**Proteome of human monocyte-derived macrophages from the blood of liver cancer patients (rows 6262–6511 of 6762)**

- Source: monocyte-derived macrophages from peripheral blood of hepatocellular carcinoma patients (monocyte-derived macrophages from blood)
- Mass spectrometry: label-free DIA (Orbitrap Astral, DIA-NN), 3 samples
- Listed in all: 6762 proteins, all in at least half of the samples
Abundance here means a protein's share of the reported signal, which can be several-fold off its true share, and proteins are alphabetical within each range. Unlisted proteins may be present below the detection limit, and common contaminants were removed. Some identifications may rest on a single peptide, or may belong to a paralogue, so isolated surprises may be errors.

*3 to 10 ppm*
A0A1W2PRX2 (Adenylosuccinate lyase); A0A6Q8PF18 (Tripartite motif-containing protein 2); AARSD1; ABITRAM; ACVR1; ACYP1; ADGRL2; AFF1; AFTPH; AHCYL2; ANAPC13; ANAPC15; AP4B1; ARFGEF2; ARFIP2; ARHGAP15; ARHGAP31; ARHGEF11.
ARHGEF12; ARL14EP; ARL6IP6; ARNT; ARRDC1; ASXL2; ATG13; ATXN1; ATXN3; BANP; BCL10; BCL9L; BICRA; BIRC6; BORCS7; BRPF3; BTN3A2; C12orf54.
C18orf32; CACUL1; CAMSAP1; CASKIN2; CAV1; CCDC141; CCDC174; CCDC32; CCNH; CD209; CD226; CDC42SE1; CDCA2; CEBPD; CEBPZOS; CFAP100; CFAP298; CFAP52.
CGREF1; CHAF1A; CHFR; CHIT1; CKS1B; CLASP2; CNOT11; CNOT6; COL4A5; COPG2; COX15; COX18; CSAD; CTNNB1; DCAF10; DGAT2; DGKA; DHX35.
DNAJB9; DNAJC21; DROSHA; DTD1; ECE1; EEF1AKMT2; EIF2AK3; ENC1; EPB41; EPC1; ESS2; ETS1; FAM185A; FARS2; FASTKD3; FBRS; FBXL18; FGD3.
FKRP; FLI1; FOXP4; FRA10AC1; FRMD4A; FTSJ1; FXYD5; GAN; GDPD5; GGACT; GOLPH3L; GPR68; GRK6; GVINP1; HAUS4; HAUS6; HELZ2; HMX3.
HSD11B1; IGF2BP1; IGFBP7; ING1; ING5; INHBA; INPP5A; IRF2; IRF9; ITGA7; KATNB1; KBTBD11; KCTD5; KDM3A; KDM5B; KMT5B; LRRTM1; LSM5.
MAD2L1BP; MADD; MAEA; MAP3K11; MED13; MED27; MED28; METTL1; METTL13; MGRN1; MKLN1; MT-ND3; MYO5C; NABP2; NCAM1; NEK9; NMRAL1; NOA1.
NPAT; NPR1; NR4A1; NSMCE3; NUBP2; NXN; OAS1; OBSCN; OR4A47; OTUD5; PARP12; PAX9; PCDHGC3; PDCD2; PDPK1; PGLYRP2; PIK3CD; PLXNC1.
POLR3B; POMGNT2; PPP1R11; PPP1R37; PRELID1; PRKACG; PRMT9; PRR14; PTP4A2; Q8N1X5 (Uncharacterized protein FLJ37310); RAF1; RASSF4; RBKS; RCSD1; RELB; RESF1; RGPD2; RGS1.
RIOK2; RNF123; RNF146; RNF181; RRAS2; RUNX1; RUSC2; SCYL3; SEPSECS; SERPINE1; SETDB1; SETMAR; SIRT1; SLC35B3; SLC39A13; SMAD2; SMAD4; SNRNP27.
SPC24; SPOCK1; SRA1; ST3GAL5; STEEP1; SYNM; SZT2; TADA3; TBC1D22A; TDRD6; TDRKH; TET2; TIGAR; TM2D3; TMEM268; TNFRSF10B; TNRC6B; TPRA1.
TRADD; TRAF1; TRMT10A; TSBP1; TSGA13; TTC33; TYW1; UBE2C; UBE2G1; UNC13D; UPF2; USP13; USP2; USP32; USP34; V9GYP4 (Uncharacterized protein); VNN2; VWF.
WDR13; WDR41; WDR6; WDR83; ZAP70; ZBTB48; ZC3H8; ZDHHC21; ZFAND1; ZFAND5; ZFC3H1; ZKSCAN1; ZNF106; ZNF684; ZNHIT3; ZRSR2.